# Compound A effects on LPS-stimulated mouse bone marrow-derived macrophages

Mouse bone marrow-derived macrophages were stimulated with bacterial lipopolysaccharide (LPS) together with Compound A and compared with cells given LPS alone. Compound A is described as a selective glucocorticoid receptor modulator with anti-inflammatory activity. The study instead proposes that in these cells it works not through the glucocorticoid receptor but by inducing the autophagy receptor SQSTM1/p62 through the NRF2 transcription factor.

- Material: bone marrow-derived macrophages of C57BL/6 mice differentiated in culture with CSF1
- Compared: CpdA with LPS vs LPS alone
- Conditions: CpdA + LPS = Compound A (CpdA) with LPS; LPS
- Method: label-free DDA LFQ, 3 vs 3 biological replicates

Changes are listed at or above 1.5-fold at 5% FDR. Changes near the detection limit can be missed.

Of 2779 proteins tested, 3 were higher and 12 lower in “CpdA + LPS” than in “LPS”.

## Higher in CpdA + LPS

| Gene | Fold | Replicates agreeing | q |
| --- | --- | --- | --- |
| Clec4d | 3.3-fold | 3/3 | 0.005 |
| Sqstm1 | 2.6-fold | 3/3 | 0.002 |
| Hmox1 | 2.3-fold | 3/3 | 0.004 |

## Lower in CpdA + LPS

| Gene | Fold | Replicates agreeing | q |
| --- | --- | --- | --- |
| Cd69 | 7.7-fold | 3/3 | 0.002 |
| Iigp1 | 4.8-fold | 3/3 | 0.002 |
| Nos2 | 4.7-fold | 3/3 | 0.003 |
| Il1b | 3.8-fold | 3/3 | 0.005 |
| Tgtp1/Tgtp2 | 3.4-fold | 3/3 | 0.005 |
| Il1rn | 2.6-fold | 3/3 | 0.02 |
| Gbp2 | 2.3-fold | 3/3 | 0.006 |
| Cmpk2 | 2.2-fold | 3/3 | 0.01 |
| Ifit3 | 2-fold | 3/3 | 0.04 |
| Icam1 | 2-fold | 3/3 | 0.008 |
| Ifit1 | 1.9-fold | 3/3 | 0.003 |
| Ifih1 | 1.9-fold | 3/3 | 0.03 |

SQSTM1 and heme oxygenase 1, both well-known NRF2 target genes, increase, as does the C-type lectin Clec4d. Many LPS-induced proteins decrease, including inducible NO synthase, IL-1 beta, CD69, ICAM-1 and several interferon-stimulated proteins such as Iigp1, Gbp2 and Ifit1/3.